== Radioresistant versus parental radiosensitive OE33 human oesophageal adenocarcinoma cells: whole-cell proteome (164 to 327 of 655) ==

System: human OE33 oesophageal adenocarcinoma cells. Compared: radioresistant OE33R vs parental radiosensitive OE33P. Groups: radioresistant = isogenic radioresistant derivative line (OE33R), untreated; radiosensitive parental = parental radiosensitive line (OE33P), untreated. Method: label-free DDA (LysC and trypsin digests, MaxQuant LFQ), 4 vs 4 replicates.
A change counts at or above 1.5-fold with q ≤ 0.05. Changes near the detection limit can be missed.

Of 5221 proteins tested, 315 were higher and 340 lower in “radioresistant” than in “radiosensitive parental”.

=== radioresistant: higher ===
  GALNT7 N-acetylgalactosaminyltransferase 7 [1.9-fold, 4/4 agree, q=0.001]
  SCEL Sciellin [1.9-fold, 3/3 agree, q=0.02]
  METAP1 Methionine aminopeptidase 1 [1.9-fold, 4/4 agree, q=0.0002]
  PALM2AKAP2 PALM2-AKAP2 fusion protein [1.9-fold, 4/4 agree, q=0.0003]
  LSS Lanosterol synthase [1.9-fold, 4/4 agree, q=0.0003]
  TNFRSF10D Tumor necrosis factor receptor superfamily member 10D [1.9-fold, 3/3 agree, q=0.03]
  SLC7A1 High affinity cationic amino acid transporter 1 [1.9-fold, 4/4 agree, q=0.007]
  CTSS Cathepsin S [1.9-fold, 4/4 agree, q=0.004]
  ARHGDIB Rho GDP-dissociation inhibitor 2 [1.9-fold, 4/4 agree, q=3e-05]
  TMEM70 Transmembrane protein 70, mitochondrial [1.9-fold, 4/4 agree, q=0.0003]
  EPS8L2 Epidermal growth factor receptor kinase substrate 8-like protein 2 [1.9-fold, 4/4 agree, q=2e-05]
  SLC25A15 Mitochondrial ornithine transporter 1 [1.9-fold, 4/4 agree, q=0.0005]
  APOBEC3B DNA dC->dU-editing enzyme APOBEC-3B [1.9-fold, 4/4 agree, q=4e-05]
  DLAT Dihydrolipoyllysine-residue acetyltransferase component of pyruvate dehydrogenase complex, mitochondrial [1.9-fold, 4/4 agree, q=2e-05]
  PKN1 Serine/threonine-protein kinase N1 [1.9-fold, 4/4 agree, q=0.001]
  METTL16 RNA N(6)-adenosine-methyltransferase METTL16 [1.9-fold, 4/4 agree, q=0.0009]
  IL18 Interleukin-18 [1.9-fold, 4/4 agree, q=0.009]
  TBCD Tubulin-specific chaperone D [1.9-fold, 4/4 agree, q=3e-05]
  NCOA2 Nuclear receptor coactivator 2 [1.9-fold, 2/2 agree, q=0.03]
  SHPK Sedoheptulokinase [1.8-fold, 4/4 agree, q=0.002]
  OTULIN Ubiquitin thioesterase otulin [1.8-fold, 4/4 agree, q=0.001]
  IFITM3 Interferon-induced transmembrane protein 3 [1.8-fold, 4/4 agree, q=0.004]
  SLC20A2 Sodium-dependent phosphate transporter 2 [1.8-fold, 3/3 agree, q=0.005]
  GALM Galactose mutarotase [1.8-fold, 4/4 agree, q=0.003]
  GRSF1 G-rich sequence factor 1 [1.8-fold, 4/4 agree, q=8e-05]
  TMED3 Transmembrane emp24 domain-containing protein 3 [1.8-fold, 4/4 agree, q=0.0003]
  COPS5 COP9 signalosome complex subunit 5 [1.8-fold, 4/4 agree, q=0.002]
  TASOR Protein TASOR [1.8-fold, 4/4 agree, q=0.02]
  ARHGAP1 Rho GTPase-activating protein 1 [1.8-fold, 4/4 agree, q=6e-06]
  ALDH6A1 Methylmalonate-semialdehyde/malonate-semialdehyde dehydrogenase [acylating], mitochondrial [1.8-fold, 3/3 agree, q=0.02]
  TMEM205 Transmembrane protein 205 [1.8-fold, 4/4 agree, q=0.002]
  PLEKHA7 Pleckstrin homology domain-containing family A member 7 [1.8-fold, 4/4 agree, q=5e-05]
  EIF5A/EIF5AL1 Eukaryotic translation initiation factor 5A-1 [1.8-fold, 4/4 agree, q=2e-05]
  RFT1 Man(5)GlcNAc(2)-PP-dolichol translocation protein RFT1 [1.8-fold, 4/4 agree, q=0.0008]
  DFFB DNA fragmentation factor subunit beta [1.8-fold, 4/4 agree, q=0.002]
  UAP1 UDP-N-acetylhexosamine pyrophosphorylase [1.8-fold, 4/4 agree, q=0.0002]
  EIF2S3/EIF2S3B Eukaryotic translation initiation factor 2 subunit 3 [1.8-fold, 4/4 agree, q=9e-06]
  MSMO1 Methylsterol monooxygenase 1 [1.8-fold, 4/4 agree, q=0.0002]
  NEU1 Sialidase-1 [1.8-fold, 4/4 agree, q=0.0008]
  PSMG3 Proteasome assembly chaperone 3 [1.8-fold, 4/4 agree, q=0.002]
  TPP1 Tripeptidyl-peptidase 1 [1.8-fold, 4/4 agree, q=0.001]
  CD47 Leukocyte surface antigen CD47 [1.8-fold, 4/4 agree, q=0.005]
  ALDH3A1 Aldehyde dehydrogenase, dimeric NADP-preferring [1.8-fold, 4/4 agree, q=0.01]
  KIF13B Kinesin-like protein KIF13B [1.8-fold, 3/3 agree, q=0.02]
  TPT1 Translationally-controlled tumor protein [1.8-fold, 4/4 agree, q=0.001]
  LMF2 Lipase maturation factor 2 [1.8-fold, 4/4 agree, q=7e-05]
  GSN Gelsolin [1.8-fold, 4/4 agree, q=0.0006]
  EEF1G Elongation factor 1-gamma [1.8-fold, 4/4 agree, q=1e-06]
  PTPRK Receptor-type tyrosine-protein phosphatase kappa [1.8-fold, 4/4 agree, q=0.005]
  CTSH Pro-cathepsin H [1.8-fold, 4/4 agree, q=0.003]
  SPCS3 Signal peptidase complex subunit 3 [1.8-fold, 4/4 agree, q=3e-05]
  TTC38 Tetratricopeptide repeat protein 38 [1.8-fold, 4/4 agree, q=0.0005]
  FAH Fumarylacetoacetase [1.8-fold, 4/4 agree, q=0.0002]
  DCUN1D5 DCN1-like protein 5 [1.8-fold, 4/4 agree, q=0.0007]
  IKBKB Inhibitor of nuclear factor kappa-B kinase subunit beta [1.8-fold, 4/4 agree, q=0.01]
  NSUN2 RNA cytosine C(5)-methyltransferase NSUN2 [1.8-fold, 4/4 agree, q=6e-06]
  TTLL12 Tubulin--tyrosine ligase-like protein 12 [1.8-fold, 4/4 agree, q=6e-06]
  ANKRD17 Ankyrin repeat domain-containing protein 17 [1.8-fold, 4/4 agree, q=0.002]
  PITPNA Phosphatidylinositol transfer protein alpha isoform [1.8-fold, 4/4 agree, q=0.0001]
  SLC25A19 Mitochondrial thiamine pyrophosphate carrier [1.7-fold, 3/3 agree, q=0.01]
  YBX3 Y-box-binding protein 3 [1.7-fold, 4/4 agree, q=0.0004]
  PPM1H Protein phosphatase 1H [1.7-fold, 3/3 agree, q=0.01]
  UBE2V2 Ubiquitin-conjugating enzyme E2 variant 2 [1.7-fold, 4/4 agree, q=0.0008]
  PYCR1 Pyrroline-5-carboxylate reductase 1, mitochondrial [1.7-fold, 4/4 agree, q=2e-05]
  CARS1 Cysteine--tRNA ligase, cytoplasmic [1.7-fold, 4/4 agree, q=5e-05]
  SHMT1 Serine hydroxymethyltransferase, cytosolic [1.7-fold, 4/4 agree, q=4e-05]
  TXNRD1 Thioredoxin reductase 1, cytoplasmic [1.7-fold, 4/4 agree, q=9e-05]
  AMBRA1 Activating molecule in BECN1-regulated autophagy protein 1 [1.7-fold, 4/4 agree, q=0.003]
  APOL2 Apolipoprotein L2 [1.7-fold, 4/4 agree, q=0.003]
  MCAT Malonyl-CoA-acyl carrier protein transacylase, mitochondrial [1.7-fold, 4/4 agree, q=0.0002]
  IFIT5 Interferon-induced protein with tetratricopeptide repeats 5 [1.7-fold, 4/4 agree, q=0.001]
  CDC123 Translation initiation factor eIF2 assembly protein [1.7-fold, 4/4 agree, q=0.003]
  EIF4E Eukaryotic translation initiation factor 4E [1.7-fold, 4/4 agree, q=0.0007]
  PRKAR1B cAMP-dependent protein kinase type I-beta regulatory subunit [1.7-fold, 4/4 agree, q=0.02]
  AMDHD2 N-acetylglucosamine-6-phosphate deacetylase [1.7-fold, 4/4 agree, q=0.0004]
  NAAA N-acylethanolamine-hydrolyzing acid amidase [1.7-fold, 4/4 agree, q=0.01]
  PML Protein PML [1.7-fold, 4/4 agree, q=0.0008]
  SSBP1 Single-stranded DNA-binding protein, mitochondrial [1.7-fold, 4/4 agree, q=8e-05]
  PACSIN2 Protein kinase C and casein kinase substrate in neurons protein 2 [1.7-fold, 4/4 agree, q=4e-05]
  MYO1E Unconventional myosin-Ie [1.7-fold, 4/4 agree, q=6e-05]
  STK24 Serine/threonine-protein kinase 24 [1.7-fold, 3/3 agree, q=0.007]
  FDFT1 Squalene synthase [1.7-fold, 4/4 agree, q=5e-05]

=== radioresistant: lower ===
  CDK12 Cyclin-dependent kinase 12 [2.1-fold, 4/4 agree, q=7e-06]
  SNTB2 Beta-2-syntrophin [2.1-fold, 4/4 agree, q=6e-05]
  TIA1 Cytotoxic granule associated RNA binding protein TIA1 [2.1-fold, 4/4 agree, q=0.0002]
  GPX1 Glutathione peroxidase 1 [2.1-fold, 3/3 agree, q=0.0004]
  LRP10 Low-density lipoprotein receptor-related protein 10 [2.1-fold, 4/4 agree, q=0.0005]
  PON2 Serum paraoxonase/arylesterase 2 [2.1-fold, 4/4 agree, q=1e-05]
  ARL2BP ADP-ribosylation factor-like protein 2-binding protein [2.1-fold, 4/4 agree, q=0.0002]
  GALNS N-acetylgalactosamine-6-sulfatase [2.1-fold, 3/3 agree, q=0.008]
  CMTR2 Cap-specific mRNA (nucleoside-2'-O-)-methyltransferase 2 [2.1-fold, 4/4 agree, q=0.0005]
  MICAL1 [F-actin]-monooxygenase MICAL1 [2.1-fold, 3/3 agree, q=0.002]
  PHF3 PHD finger protein 3 [2.1-fold, 4/4 agree, q=0.0008]
  FKBP14 Peptidyl-prolyl cis-trans isomerase FKBP14 [2-fold, 4/4 agree, q=0.001]
  IGF2BP1 Insulin-like growth factor 2 mRNA-binding protein 1 [2-fold, 4/4 agree, q=0.0001]
  MLPH Melanophilin [2-fold, 4/4 agree, q=0.0007]
  CDKN2A Cyclin-dependent kinase inhibitor 2A [2-fold, 4/4 agree, q=7e-05]
  CYBA Cytochrome b-245 light chain [2-fold, 4/4 agree, q=0.0003]
  CYB5B Cytochrome b5 type B [2-fold, 4/4 agree, q=7e-05]
  RBBP8NL RBBP8 N-terminal-like protein [2-fold, 3/3 agree, q=0.0008]
  MEAK7 MTOR-associated protein MEAK7 [2-fold, 4/4 agree, q=0.0001]
  PNISR Arginine/serine-rich protein PNISR [2-fold, 2/2 agree, q=0.01]
  DBN1 Drebrin [2-fold, 4/4 agree, q=9e-06]
  MLLT6 Protein AF-17 [2-fold, 4/4 agree, q=0.001]
  IDI1 Isopentenyl-diphosphate Delta-isomerase 1 [2-fold, 4/4 agree, q=0.0002]
  PEX13 Peroxisomal membrane protein PEX13 [2-fold, 4/4 agree, q=0.02]
  PSIP1 PC4 and SFRS1-interacting protein [2-fold, 4/4 agree, q=0.0003]
  THBD Thrombomodulin [2-fold, 3/3 agree, q=0.02]
  SH3PXD2B SH3 and PX domain-containing protein 2B [2-fold, 4/4 agree, q=0.002]
  PLAUR Urokinase plasminogen activator surface receptor [2-fold, 4/4 agree, q=0.0002]
  MMP15 Matrix metalloproteinase-15 [2-fold, 4/4 agree, q=0.009]
  COMMD10 COMM domain-containing protein 10 [2-fold, 4/4 agree, q=0.0004]
  AIFM2 Ferroptosis suppressor protein 1 [2-fold, 4/4 agree, q=0.0004]
  TERF2IP Telomeric repeat-binding factor 2-interacting protein 1 [2-fold, 4/4 agree, q=9e-05]
  ERAP2 Endoplasmic reticulum aminopeptidase 2 [1.9-fold, 4/4 agree, q=1e-05]
  C1GALT1C1 C1GALT1-specific chaperone 1 [1.9-fold, 4/4 agree, q=0.001]
  ORC2 Origin recognition complex subunit 2 [1.9-fold, 4/4 agree, q=9e-05]
  PLD3 5'-3' exonuclease PLD3 [1.9-fold, 4/4 agree, q=1e-05]
  NQO1 NAD(P)H dehydrogenase [quinone] 1 [1.9-fold, 4/4 agree, q=4e-06]
  SLC44A1 Choline transporter-like protein 1 [1.9-fold, 4/4 agree, q=0.002]
  ERCC4 DNA repair endonuclease XPF [1.9-fold, 3/3 agree, q=0.004]
  FBXL12 F-box/LRR-repeat protein 12 [1.9-fold, 4/4 agree, q=0.005]
  EHHADH Peroxisomal bifunctional enzyme [1.9-fold, 4/4 agree, q=0.0002]
  SAMD9 Sterile alpha motif domain-containing protein 9 [1.9-fold, 4/4 agree, q=6e-05]
  LAMC1 Laminin subunit gamma-1 [1.9-fold, 4/4 agree, q=8e-06]
  CPPED1 Serine/threonine-protein phosphatase CPPED1 [1.9-fold, 4/4 agree, q=0.0002]
  SERINC3 Serine incorporator 3 [1.9-fold, 4/4 agree, q=0.004]
  GUSB Beta-glucuronidase [1.9-fold, 4/4 agree, q=8e-05]
  CD55 Complement decay-accelerating factor [1.9-fold, 4/4 agree, q=0.0002]
  TBCB Tubulin-folding cofactor B [1.9-fold, 4/4 agree, q=2e-05]
  MBLAC2 Acyl-coenzyme A thioesterase MBLAC2 [1.9-fold, 4/4 agree, q=0.0006]
  BAG3 BAG family molecular chaperone regulator 3 [1.9-fold, 4/4 agree, q=0.0004]
  ATG4B Cysteine protease ATG4B [1.9-fold, 4/4 agree, q=0.0006]
  RBMS1 RNA-binding motif, single-stranded-interacting protein 1 [1.9-fold, 4/4 agree, q=0.001]
  TSPYL1 Testis-specific Y-encoded-like protein 1 [1.9-fold, 3/3 agree, q=0.04]
  MOCS2 Molybdopterin synthase catalytic subunit [1.8-fold, 4/4 agree, q=0.0004]
  NSMCE1 Non-structural maintenance of chromosomes element 1 homolog [1.8-fold, 3/3 agree, q=0.004]
  TERF2 Telomeric repeat-binding factor 2 [1.8-fold, 4/4 agree, q=0.0008]
  CAVIN3 Caveolae-associated protein 3 [1.8-fold, 4/4 agree, q=7e-05]
  SORT1 Sortilin [1.8-fold, 4/4 agree, q=0.0003]
  PDLIM7 PDZ and LIM domain protein 7 [1.8-fold, 4/4 agree, q=8e-05]
  P4HA1 Prolyl 4-hydroxylase subunit alpha-1 [1.8-fold, 4/4 agree, q=0.0004]
  XYLT2 Xylosyltransferase 2 [1.8-fold, 4/4 agree, q=0.007]
  ADGRG1 Adhesion G-protein coupled receptor G1 [1.8-fold, 4/4 agree, q=0.001]
  EMC8 ER membrane protein complex subunit 8 [1.8-fold, 4/4 agree, q=0.0008]
  DDX52 Probable ATP-dependent RNA helicase DDX52 [1.8-fold, 4/4 agree, q=4e-05]
  FAM185A Protein FAM185A [1.8-fold, 3/3 agree, q=0.01]
  CAPG Macrophage-capping protein [1.8-fold, 4/4 agree, q=0.0004]
  RTL8C/RTL8A/RTL8B Retrotransposon Gag-like protein 8C [1.8-fold, 4/4 agree, q=0.001]
  GINS1 DNA replication complex GINS protein PSF1 [1.8-fold, 4/4 agree, q=0.003]
  LRWD1 Leucine-rich repeat and WD repeat-containing protein 1 [1.8-fold, 4/4 agree, q=0.0003]
  TSPAN1 Tetraspanin-1 [1.8-fold, 3/3 agree, q=0.001]
  SRFBP1 Serum response factor-binding protein 1 [1.8-fold, 4/4 agree, q=0.0005]
  RRBP1 Ribosome-binding protein 1 [1.8-fold, 4/4 agree, q=3e-06]
  SMURF2 E3 ubiquitin-protein ligase SMURF2 [1.8-fold, 4/4 agree, q=0.008]
  STARD3 StAR-related lipid transfer protein 3 [1.8-fold, 4/4 agree, q=0.0001]
  SDC4 Syndecan-4 [1.8-fold, 4/4 agree, q=0.0003]
  PLAU Urokinase-type plasminogen activator [1.8-fold, 4/4 agree, q=0.0009]
  TMEM258 Dolichyl-diphosphooligosaccharide--protein glycosyltransferase subunit TMEM258 [1.8-fold, 3/3 agree, q=0.004]
  SMAP1 Stromal membrane-associated protein 1 [1.8-fold, 3/3 agree, q=0.003]
  PFKP ATP-dependent 6-phosphofructokinase, platelet type [1.8-fold, 4/4 agree, q=2e-05]
  AP3S1 AP-3 complex subunit sigma-1 [1.8-fold, 4/4 agree, q=0.0004]
  H1-10 Histone H1.10 [1.8-fold, 4/4 agree, q=0.003]
  CBLL1 E3 ubiquitin-protein ligase Hakai [1.8-fold, 4/4 agree, q=0.0003]